PTGR1 – Prostaglandin reductase 1 in Sus scrofa

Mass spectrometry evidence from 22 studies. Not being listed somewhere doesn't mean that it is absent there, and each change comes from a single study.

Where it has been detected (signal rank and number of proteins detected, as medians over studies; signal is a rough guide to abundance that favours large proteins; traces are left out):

* liver | no. 210 of 3700 (2 studies, 200 to 220)
* fermented sausage (Sus scrofa with Lactococcus lactis) | no. 470 of 1900 (1 study)
* lung | no. 790 of 4600 (1 study)
* stomach pylorus | no. 660 of 3000 (1 study)
* lung | no. 1000 of 6100 (1 study)
* duodenum | no. 930 of 3500 (1 study)
* jejunum | no. 580 of 1300 (1 study)
* breast | no. 750 of 2200 (1 study)
* kidney | no. 1200 of 3300 (1 study)
* jejunum | no. 1200 of 3500 (1 study)
* jejunum (Sus scrofa domesticus with Porcine epidemic diarrhea virus) | no. 760 of 1300 (1 study)
* pancreatic ductal organoids | no. 2100 of 8300 (1 study)
* artery | no. 1100 of 2100 (1 study)
* lung lower lobe | no. 1400 of 3200 (1 study)
* pancreas | no. 2000 of 6500 (2 studies, 1600 to 2400)
* IPEC-J2 cells (Sus scrofa with Salmonella enterica) | no. 1200 of 2100 (1 study)
* lung upper lobe | no. 1500 of 2900 (1 study)
* distal colon | no. 1600 of 3200 (1 study)
* pituitary gland | no. 2500 of 6400 (1 study)
* airway leukocytes | no. 1600 of 2400 (1 study)
* endometrium | no. 2300 of 5100 (1 study)
* ileum | no. 2100 of 3300 (1 study)
* longissimus dorsi muscle | no. 2800 of 5100 (1 study)

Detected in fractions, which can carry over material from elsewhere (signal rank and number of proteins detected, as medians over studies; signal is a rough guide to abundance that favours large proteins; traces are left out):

* liver, microsomes | no. 190 of 1800 (1 study)
* liver, microsomes | no. 350 of 1600 (1 study)
* kidney, cytosol | no. 430 of 1600 (1 study)

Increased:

* abdominal sepsis with early APRV vs sham laparotomy — blood plasma of female Yorkshire pigs depleted of abundant proteins, 36 h into the experiment — 17x (n=4)
* differentiated vs proliferating, DMD — satellite cells isolated from skeletal muscle of 3-day-old pigs and expanded in culture — 2.5x (n=4)

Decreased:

* PEDV infection vs uninfected control — jejunum of 7-day-old piglets — 1.7x (n=7)

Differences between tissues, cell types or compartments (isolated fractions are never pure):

* jejunum vs proximal colon — gastrointestinal mucus of adult pig — 1.6x higher (n=3)